Cavia porcellus AIFM1, Uncharacterized protein

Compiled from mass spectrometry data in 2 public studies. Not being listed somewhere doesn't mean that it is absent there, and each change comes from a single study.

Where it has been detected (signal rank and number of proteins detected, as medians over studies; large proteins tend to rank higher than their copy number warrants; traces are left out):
retina: #420 of 6600 (1 study)
choroid: #690 of 6700 (1 study)
sclera: #1300 of 6100 (1 study)
cochlea: #800 of 1300 (1 study)